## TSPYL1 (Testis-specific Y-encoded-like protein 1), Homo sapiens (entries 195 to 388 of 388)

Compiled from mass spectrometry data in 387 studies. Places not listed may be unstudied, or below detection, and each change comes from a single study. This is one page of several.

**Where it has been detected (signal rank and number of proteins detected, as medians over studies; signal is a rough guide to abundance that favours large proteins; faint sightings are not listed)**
• SH-SY5Y cells [#5300 of 8900 (4 studies, 1400 to 6600)]
• retinal pigment epithelium [#4800 of 7100 (1 study)]
• Mast97 cells [#5300 of 8700 (1 study)]
• 293T cells [#4900 of 7600 (1 study)]
• liver sinusoidal endothelial cells [#4700 of 6800 (1 study)]
• osteosarcoma cells [#4800 of 7100 (1 study)]
• 293T cells (Homo sapiens with Severe acute respiratory syndrome coronavirus 2) [#5000 of 7600 (1 study)]
• LS180 cells [#6000 of 11000 (1 study)]
• medulloblastoma [#5200 of 8200 (1 study)]
• aortic endothelial cells [#5300 of 8600 (1 study)]
• MDA-MB-468 cells [#6000 of 11000 (1 study)]
• prefrontal cortex [#5400 of 8500 (1 study)]
• NALM-6 cells [#5200 of 8100 (1 study)]
• medulloblastoma tumor [#5300 of 8300 (1 study)]
• brain endothelial cells [#5400 of 8500 (1 study)]
• mammary xenograft tumor (Homo sapiens with Mus musculus) [#5300 of 8100 (1 study)]
• SK-N-BE(2) cells [#5100 of 7600 (1 study)]
• GAMG cells [#5100 of 7400 (1 study)]
• A549 cells (Homo sapiens with Influenza A virus) [#5600 of 8800 (2 studies, 5300 to 5800)]
• JJN-3 cells [#5400 of 8400 (1 study)]
• MAST109 cells [#5600 of 8700 (1 study)]
• valve interstitial cells [#5200 of 7600 (1 study)]
• SEM cells [#5500 of 8100 (1 study)]
• embryonic stem cells [#5900 of 9000 (3 studies, 4700 to 5900)]
• kidney endothelial cells [#5700 of 8500 (1 study)]
• blood outgrowth endothelial cells [#5700 of 8300 (1 study)]
• lung endothelial cells [#5900 of 8500 (1 study)]
• Merkel cell carcinoma xenograft tumor (Homo sapiens with Mus musculus) [#6800 of 11000 (1 study)]

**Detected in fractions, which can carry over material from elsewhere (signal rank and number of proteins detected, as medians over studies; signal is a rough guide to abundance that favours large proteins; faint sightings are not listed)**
• foreskin fibroblasts, nucleus [#850 of 4500 (1 study)]
• HEK293 cells, polysome fractions 11-20 [#650 of 2300 (1 study)]
• HEK293T cells, microsomes [#1100 of 5600 (1 study)]
• HEK293F cells, nucleus [#1100 of 5100 (1 study)]

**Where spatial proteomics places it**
• nucleus [U2OS cells, NCI-H1568 cells, NCI-H1975 cells, NCI-H2009 cells, NCI-H727 cells, Flp-In 293 cells, SGBS adipocytes, SGBS preadipocytes, CFBE41o- cells]
• high-density nucleosol, including ribosome [HCC827 cells, MCF7 cells, NCI-H322 cells, U251 cells]

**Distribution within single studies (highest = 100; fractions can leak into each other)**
• upper aerodigestive tract cancer cell lines 100, prostate cancer cell lines 91, pleura cancer cell lines 84, thyroid cancer cells 71, down to biliary tract cancer cell lines 23
• BT-549 cells 100, HCC1937 cells 99, LCC2 cells 73, MCF7 cells 73, down to HCC1569 cells 49
• HCC1937 cells 100, BT-549 cells 88, MDA-MB-453 cells 73, MDA-MB-468 cells 60, down to HCC2157 cells 44
• KYSE-270 cells 100, SU.86.86 cells 39, TT cells 24, COR-L24 cells 19
• HEK293T cells 100, CAL-33 cells 75, Jurkat cells 23, SK-N-AS cells 20
• HepG2 cells 100, HLE cells 86, Hep3B cells 85, SNU-182 cells 72, down to SNU-387 cells 33
• NCI-H2030 cells 100, BLM cells 27, LPS141 cells 21, MCF7 cells 19, down to K562 cells 6
• HepG2 cells 100, HLE cells 86, Hep3B cells 85, PH5CH-LTm cells 79, down to SNU-387 cells 33
• PANC-1 cells 100, PANC-1 and stellate cell co-culture 90
• fractions of HEK293T cells: microsomes 100, REEP5-positive ER membrane vesicles 95, whole 39
• fractions of HEK293T cells: microsomes 100, SEC61b-positive ER membrane vesicles 44, whole 31

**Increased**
• CR-1-31-B (10 nM, 36 h) vs DMSO, in human A375 melanoma cells: 1.9× (n=4)
• NS1 G184R vs NS1 G184 virus (S103/I106 background), in human A549 cells: 2× (n=6)
• NS1 G184R vs NS1 G184 virus (F103/M106 background), in human A549 cells: quantified only in FM G184R (n=6)
• NS1 G184R vs NS1 G184 virus (dsRNA-binding mutant, F103/M106 background), in human A549 cells: quantified only in dsRBD mutant FM G184R (n=6)
• EBV infection (2 days) vs uninfected, in primary B cells isolated from human peripheral blood and cultured: 1.5× (n=3)
• covalent PIN1 inhibitor CL41 vs DMSO, in cultured human cells: 1.5× (n=2)
• covalent PIN1 inhibitor CL71 vs DMSO, in cultured human cells: 1.5× (n=2)
• covalent PIN1 inhibitor CL74 vs DMSO, in cultured human cells: 1.3× (n=2)
• orthochromatic stage vs polychromatophilic stage, in FACS-sorted erythroid cells from in vitro differentiation of human CD34+ hematopoietic stem and progenitor cells: 2.1× (n=4)
• heat shock vs control, in crude chromatin fraction of human HEK293 cells: 2× (n=3)
• heat shock followed by recovery vs control, in crude chromatin fraction of human HEK293 cells: 2× (n=3)
• FLAG-UPF3A overexpression vs wild type, in human HEK293 cells: quantified only in UPF3A overexpression (n=4)
• MG132 vs untreated, in Tim8b knockout, in human HEK293 cells: 2.9× (n=3)
• AOX expression in COX6B1 knockout vs COX6B1 knockout, in human HEK293 cells: 1.6× (n=3)
• MLN4924 (2 µM, 6 h) vs DMSO, in human HEK293T cells: 2.6× (n=3)
• MLN4924 (2 µM, 24 h) vs DMSO, in human HEK293T cells: 3.4× (n=3)
• MG132 (20 µM, 4 h) vs untreated, in human HEK293 Flp-In T-REx cells expressing PSMA4-miniTurbo: 1.7× (n=4)
• chronic heat stress 39 °C for 1 day vs 37 °C, wild type, in human HEK293T cells: 3.9× (n=3)
• chronic heat stress 39 °C for 4 days vs 37 °C, wild type, in human HEK293T cells: 1.6× (n=3)
• chronic heat stress 39 °C for 1 day vs 37 °C, Hsp90α knockout, in human HEK293T cells: 2× (n=3)
• chronic heat stress 39 °C for 4 days vs 37 °C, Hsp90α knockout, in human HEK293T cells: 2.4× (n=3)
• MG132 vs DMSO in complete medium, in human HEK293T cells: 4× (n=4)
• MLN4924 vs DMSO in complete medium, in human HEK293T cells: 3× (n=4)
• MG132 vs DMSO in cysteine-free medium, in human HEK293T cells: 1.7× (n=4)
• MLN4924 vs DMSO in cysteine-free medium, in human HEK293T cells: 1.9× (n=4)
• elesclomol with CuCl2 vs vehicle (DMSO), in human HT-1080 fibrosarcoma cells: 1.8× (n=3)
• DMAG-17 (3 days) vs untreated, in proliferative early-passage human IMR90 lung fibroblasts: 2.2× (n=3)
• 8 uM Bortezomib (4 h) vs untreated, proliferative cells, in human IMR90 lung fibroblasts: 2× (n=4)
• 8 uM Bortezomib (4 h) vs untreated, senescent cells, in human IMR90 lung fibroblasts: 2× (n=4)
• iPSC 201B7 vs parental dermal fibroblasts, in human induced pluripotent stem cells 201B7 vs human dermal fibroblasts HDF1388 in culture: 1.7× (n=3)
• day 14 of neuronal differentiation vs undifferentiated iPSCs, in human KOLF2.1J iPSCs differentiated into neurons in culture: 1.5× (n=5)
• erdafitinib-resistant vs parental, in human JMSU1 bladder cancer cells: 2× (n=3)
• chronic BRAF-inhibitor resistant vs parental, both DMSO-treated, in human K029A melanoma cells: 1.4× (n=3)
• 10 nM R1881 vs ethanol vehicle, in human LNCaP cells grown in charcoal-stripped serum medium: 1.5× (n=3)
• stimulation (anti-CD3/CD28, IL-12, IL-18, 18 h) vs IL-2 only, in IL-2 expanded human MAIT cells isolated from blood and cultured: 1.6× (n=4)
• FGF2 (24 h) vs control, in human MCF-7 breast cancer cells: 1.8× (n=3)
• FGF4 (24 h) vs control, in human MCF-7 breast cancer cells: 2× (n=3)
• PS-341 (bortezomib, 24 h) vs untreated, in naive T cells from human blood, rested in culture for 24 h: quantified only in Naive PS-341 (n=3)
• 3 nM carfilzomib (16 h) vs DMSO, in human OPM2 multiple myeloma cells: 1.3× (n=3)
• CTCF degradation by IAA (24 h) vs untreated, in human SEM B-cell acute lymphoblastic leukemia cells carrying an auxin-inducible degron on CTCF: 1.3× (n=3)
• tRNALeu(TAA) transfection vs no tRNA, both with 100 nM camptothecin, in human TOV-112D ovarian cancer cells treated with transfection reagent: 1.6× (n=3)
• prostratin vs untreated, in human U1 promonocytic cells latently infected with HIV-1: 1.5× (n=3)
• DON plus prostratin vs untreated, in human U1 promonocytic cells latently infected with HIV-1: 1.5× (n=3)
• TBXT-inhibiting DARPin D4 vs control DARPin E3_5, both with non-targeting sgRNA, in human UM-Chor1 chordoma cells expressing Cas9: 2× (n=3)
• 1 nM R1881 for 14 h vs DMSO, in human VCaP prostate cancer cells after 2 days in hormone-deprived medium: 2.3× (n=3)
• 1 nM R1881 for 28 h vs DMSO, in human VCaP prostate cancer cells after 2 days in hormone-deprived medium: 1.8× (n=3)

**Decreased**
• 6 Gy irradiation (48 h) vs untreated, in PBRM1 knockout cells, in human 1BR3-hTERT immortalized fibroblasts: 1.3× (n=2)
• 22Rv1 prostate cancer cells vs benign RWPE-1 cells, both in MEM, in human 22Rv1 prostate cancer cells vs human RWPE-1 benign prostate epithelial cells: 1.7× (n=3)
• PR8 wild-type influenza A virus infection vs mock, in human A549 cells: 1.5× (n=6)
• A. baumannii outer membrane vesicles (100 μg/ml, 3 h) vs PBS, in human A549 lung epithelial cells: 1.4× (n=5)
• SARS-CoV-2 infection (24 h) vs mock, in human A549-ACE2 cells: 2.1× (n=4)
• SARS-CoV-2 infection (24 h) vs uninfected, in human A549-ACE2 cells: 1.5× (n=2)
• EBV infection (4 days) vs uninfected, in primary B cells isolated from human peripheral blood and cultured: 1.9× (n=3)
• EBV infection (7 days) vs uninfected, in primary B cells isolated from human peripheral blood and cultured: 1.9× (n=3)
• EBV infection (14 days) vs uninfected, in primary B cells isolated from human peripheral blood and cultured: 1.6× (n=3)
• EBV infection (28 days) vs uninfected, in primary B cells isolated from human peripheral blood and cultured: 2× (n=3)
• prototypic OROV BeAn infection vs mock, in brain organoids derived from human induced pluripotent stem cells: quantified only in Mock (n=3)
• novel reassortant OROV infection vs mock, in brain organoids derived from human induced pluripotent stem cells: quantified only in Mock (n=3)
• SARS-CoV-2 infection (24 h) vs mock, in human Calu-3 cells: 2.2× (n=3)
• goblet cells vs stem cells, in goblet cells of human colon organoids grown in vitro vs stem cells of human colon organoids grown in vitro: 1.7× (n=3)
• cortical organoids (IDMA medium) vs undifferentiated iPSCs, in 10-week cortical organoids differentiated from human induced pluripotent stem cells vs human induced pluripotent stem cells (UCLiOO017-A-1 line): quantified only in iPSC (n=3)
• FBL knockdown vs scrambled control, 96 h, in cultured human cells: 1.5× (n=3)
• embryoid bodies vs iPSCs, in embryoid bodies differentiated from human hi12 iPSCs vs human hi12 induced pluripotent stem cells: 1.3× (n=3)
• embryoid body differentiation vs undifferentiated stem cells, in embryoid bodies differentiated from human H9 embryonic stem cells vs human H9 embryonic stem cells: 1.4× (n=3)
• embryoid body differentiation vs undifferentiated stem cells, in embryoid bodies differentiated from human HS980 embryonic stem cells vs human HS980 embryonic stem cells: 1.6× (n=3)
• MRPS27 knockout vs wild type, in human HEK293 cells: quantified only in wild-type (n=4)
• BI03058451 (1 µM, 24 h) vs DMSO, in human HEK293 cells: 2.4× (n=3)
• cycloheximide (100 µg/ml, 24 h) vs DMSO, in human HEK293 cells: 2.9× (n=3)
• CC-885 (1 µM, 24 h) vs DMSO, in human HEK293 cells: 2.3× (n=3)
• COX6B1 knockout vs wild type, in human HEK293 cells: 3.1× (n=3)
• ATP5F1B knockout vs wild type, in human HEK293 cells: 1.7× (n=3)
• DMAC1 knockout vs wild type, in human HEK293T cells: 2.5× (n=3)
• NDUFAF4 knockout vs wild type, in human HEK293T cells: 1.6× (n=3)
• NDUFB3 knockout vs wild type, in human HEK293T cells: 1.5× (n=3)
• cysteine-free medium vs complete medium (24 h), in human HEK293T cells: 2.4× (n=4)
• 10-fold excess cysteine vs complete medium (24 h), in human HEK293T cells: 1.9× (n=4)
• 14 days on 2D polystyrene vs day 0, in CD34-positive hematopoietic stem cells from mobilized peripheral blood of healthy donors, expanded in vitro: 2.3× (n=4)
• 14 days on 3D PDMS scaffolds vs day 0, in CD34-positive hematopoietic stem cells from mobilized peripheral blood of healthy donors, expanded in vitro: 2.2× (n=4)
• diclofenac plus interleukin-6 vs interleukin-6 alone, in human HepG2 hepatoma cells: 1.6× (n=3)
• diclofenac vs DMSO vehicle, in human HepG2 hepatoma cells: 1.8× (n=3)
• MVA infection (8 h) vs mock-infected, in human HFFF-TERT telomerase-immortalised foreskin fibroblasts: 2.3× (n=2)
• MVA infection (12 h) vs mock-infected, in human HFFF-TERT telomerase-immortalised foreskin fibroblasts: 3.2× (n=2)
• MVA infection (18 h) vs mock-infected, in human HFFF-TERT telomerase-immortalised foreskin fibroblasts: 3.6× (n=2)
• narciclasine (24 h) vs DMSO, in human HMC3 microglial cells: 3.9× (n=3)
• Inflachromene (5 days) vs untreated, in proliferative early-passage human IMR90 lung fibroblasts: 1.6× (n=3)
• day 17 of differentiation vs day 0, in human induced pluripotent stem cells differentiated into keratinocytes in culture: 2.6× (n=5)
• day 3 of neuronal differentiation vs undifferentiated iPSCs, in human KOLF2.1J iPSCs differentiated into neurons in culture: 1.6× (n=5)
• day 1 vs day 0 of doxycycline-induced NGN3 differentiation, in human NGN3-inducible iPSC-derived neurons (NGN3m line) differentiated in culture: 1.6× (n=3)
• day 3 vs day 0 of doxycycline-induced NGN3 differentiation, in human NGN3-inducible iPSC-derived neurons (NGN3m line) differentiated in culture: 1.7× (n=3)
• day 5 vs day 0 of doxycycline-induced NGN3 differentiation, in human NGN3-inducible iPSC-derived neurons (NGN3m line) differentiated in culture: 1.6× (n=3)
• H1N1 (MOI 5, 5 days) vs mock infection, in human iPSC-derived (KOLF2.1J) neurons differentiated for 21 days: 1.8× (n=3)
• differentiation day 3 (72 h) vs proliferating myoblasts (day -1), in immortalized human KM155C25 skeletal muscle satellite cells: 1.3× (n=3)
• differentiation day 4 (96 h) vs proliferating myoblasts (day -1), in immortalized human KM155C25 skeletal muscle satellite cells: 1.4× (n=3)
• compound T (48 h) vs DMSO, in human LNCaP cells: 2.8× (n=3)
• STARD7 shRNA knockdown vs control shRNA, in human MCF7 breast cancer cells: 1.9× (n=3)
• palbociclib (7 days) vs DMSO, in serum-containing medium, in human MDA-MB-231 breast cancer cells: 1.7× (n=2)
• palbociclib (7 days) vs DMSO, serum-free medium for the last 24 h, in human MDA-MB-231 breast cancer cells: 1.4× (n=3)
• IFN-γ (24 h) vs no IFN-γ, both with negative control siRNA, in human NCI-H1944 lung adenocarcinoma cells: 1.4× (n=3)
• IFN-γ (24 h) vs no IFN-γ, both with PTP4A1 siRNA, in human NCI-H1944 lung adenocarcinoma cells: 1.4× (n=3)
• radioresistant OE33R vs parental radiosensitive OE33P, in human OE33 oesophageal adenocarcinoma cells: 1.9× (n=4)
• vvDD-IL2 vaccinia virus infection vs mock, in human PANC-1 pancreatic carcinoma cells: 1.5× (n=4)
• PRLX-93936 (500 nM, 6 h) vs DMSO, in human PANC-1 pancreatic cancer cells: 1.6× (n=2)
• 5 uM brequinar (24 h) vs DMSO, in human PaTu-8902 pancreatic cancer cells: 1.3× (n=3)
• 500 nM brequinar (7 days) vs DMSO, in human PaTu-8902 pancreatic cancer cells: 1.6× (n=3)
• 5 uM brequinar (7 days) vs DMSO, in human PaTu-8902 pancreatic cancer cells: 1.6× (n=3)
• PC3 prostate cancer cells vs benign RWPE-1 cells, both in MEM, in human PC3 prostate cancer cells vs human RWPE-1 benign prostate epithelial cells: 2.9× (n=3)
• signet ring carcinoma cells vs non-cancerous epithelial cells, in laser-microdissected cells from formalin-fixed prostate tissue of a patient with signet ring cell carcinoma: 2.8× (n=3)
• day 3 vs day 0 of neuronal induction, 2D culture, in human ReNcell neural stem cells differentiated into neurons: 1.7× (n=2)
• day 8 vs day 0 of neuronal induction, 2D culture, in human ReNcell neural stem cells differentiated into neurons: 1.7× (n=2)
• day 18 vs day 0 of neuronal induction, 2D culture, in human ReNcell neural stem cells differentiated into neurons: 1.7× (n=2)
• KSFM vs MEM culture medium in RWPE-1 cells, in human RWPE-1 benign prostate epithelial cells: 2× (n=3)
• differentiation for 10 days vs undifferentiated, wild type, in human SH-SY5Y neuroblastoma cells: 1.5× (n=3)
• hypoxia vs normoxia, both at pH 7.4, in human SW1222 colorectal cancer cells: 1.5× (n=3)
• hypoxia vs normoxia, both at pH 6.4, in human SW1222 colorectal cancer cells: 2.4× (n=3)
• acidic pH 6.4 vs pH 7.4, both in hypoxia, in human SW1222 colorectal cancer cells: 1.9× (n=3)
• PMA (24 h) vs untreated, in CAPN2 knockout cells, in human CAPN2-knockout THP-1 cells: 6× (n=4)
• MVA infection (4 h) vs mock-infected (4 h), in PMA-differentiated human THP-1 macrophages: 1.7× (n=2)
• MVA infection (12 h) vs mock-infected (12 h), in PMA-differentiated human THP-1 macrophages: 2.3× (n=2)
• MVA infection with cytosine arabinoside (12 h) vs mock-infected (12 h), in PMA-differentiated human THP-1 macrophages: 2.4× (n=2)
• heat-inactivated MVA (12 h) vs mock-infected (12 h), in PMA-differentiated human THP-1 macrophages: 1.4× (n=2)
• temozolomide for 6 days vs untreated, in human U251 glioblastoma cells under continuous temozolomide treatment: 2.4× (n=5)
• temozolomide for 10 days vs untreated, in human U251 glioblastoma cells under continuous temozolomide treatment: 1.8× (n=5)

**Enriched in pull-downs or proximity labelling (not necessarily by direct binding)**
• FLAG-SPSB1 pull-down vs empty vector pull-down, in anti-FLAG pull-downs from human 293FT cells: 6.3× (n=4)
• full-length MKLP2-GFP pull-down vs GFP alone, in GFP pull-downs from human cells: quantified only in MKLP2 full-length (n=3)
• PIH1D1 BioID vs EGFP BioID, with FBS, in streptavidin pull-downs of BioID-labelled proteins from human Flp-In T-REx 293 cells: quantified only in PIH1D1 FBS (n=3)
• HDAC1-FLAG pull-down vs control pull-down, in anti-FLAG pull-downs from human HAP1 cells: 2.3× (n=3)
• One-STrEP-LGP2 pull-down vs One-STrEP-Cherry pull-down, in Strep-tag pull-downs from human HEK293 cells: quantified only in LGP2 bait (n=3)
• wild-type iRhom2-3xHA pull-down vs GFP control, in anti-HA immunoprecipitates from human HEK293 cells stably expressing GFP or HA-tagged mouse iRhom2: quantified only in wild-type iRhom2 (n=3)
• KAT6A wild-type pull-down vs GFP alone, in anti-FLAG pull-downs from human HEK293 cells stably expressing FLAG-HA-tagged proteins: quantified only in KAT6A wild-type (n=2)
• INTS13 C-terminal deletion pull-down vs GFP control, normal growth, in tandem affinity purifications from human HEK Flp-In cells: quantified only in INTS13 normal (n=4)
• H1.2 pull-down vs beads only, in Strep-tag pull-downs from human HEK293T cell lysate with recombinant H1.2 bait vs Strep-tag pull-downs from human HEK293T cell lysate with no bait protein: quantified only in H1.2 wild-type (n=3)
• organic solvent extraction of cross-linked nucleic acid-protein complexes vs total cell lysate, in human 293T cells: 3.8× (n=3)
• GFP-TRIB3 C-terminal deletion pull-down vs GFP alone, in anti-GFP pull-downs from human HEK293T cells transiently expressing GFP-fusion proteins: quantified only in TRIB3 dC (n=3)
• Strep-Nsp8 (with Nsp7) pull-down vs mock-transfected control pull-down, in Strep pull-downs from human HEK293T cells: quantified only in Strep-Nsp8 with Nsp7 (n=3)
• Pt1 RNA bait pull-down vs scrambled RNA bait pull-down, in RNA bait pull-downs on oligo(dT) beads from human HEK293T cell lysate: 4× (n=3)
• His6-Max pull-down vs His6-GFP control pull-down, in His6-tagged bait pull-downs on m-IMAC columns from human MCF-7 cell lysate: 3× (n=3, technical repeats)
• TurboID-TAp53β pull-down vs TurboID alone, in streptavidin pull-downs from human U2OS Flp-In T-REx cells expressing TurboID fusions, induced with tetracycline for 24 h: quantified only in TAp53β (n=3)

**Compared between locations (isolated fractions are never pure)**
• nucleus vs cytosol, resting cells, in Homo sapiens CD4+ T cells: 2× higher (n=3)
• nuclear vs cytoplasmic fraction, mock-infected, in Homo sapiens foreskin fibroblasts: quantified only in Nucleus mock (n=3)
• immortalized HCMEC/D3 cells vs primary HBMVEC, in Homo sapiens: 2.1× higher (n=3)
• nuclear fraction vs cytoplasmic fraction, in Homo sapiens HEK293F cells: 3.1× higher (n=4)
• microsomes vs cell lysate, in human HEK293T cells expressing cleavable epitope-tagged REEP5: 2.2× higher (n=3)
• microsomes vs cell lysate, in human HEK293T cells expressing cleavable epitope-tagged SEC61b: 3.1× higher (n=3)

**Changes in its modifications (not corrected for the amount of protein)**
• K130 acetylation (Q9H0U9): HDAC3 knockout with catalytically inactive HDAC3 vs wild type, in human HAP1 cells: 1.4× higher (n=3)
• K156 acetylation (Q9H0U9): HDAC3 knockout with catalytically inactive HDAC3 vs wild type, in human HAP1 cells: 1.8× higher (n=3)
• S142 phosphorylation (Q9H0U9): 30 min anti-IgM stimulation vs unstimulated, both with DMSO solvent, in human BL-2 Burkitt lymphoma cells: 1.4× higher (n=2)
• S142 phosphorylation (Q9H0U9): 10% serum (10 min) vs untreated, in human ML-1 cells: 5.5× higher (n=4)
• S26 phosphorylation (Q9H0U9): 10% serum (10 min) vs untreated, in human HaCaT cells: 19× lower (n=4)
• S436 phosphorylation (Q9H0U9): 10% serum (10 min) vs untreated, in human cardiac myocytes (HCM) in culture: 5.3× lower (n=4)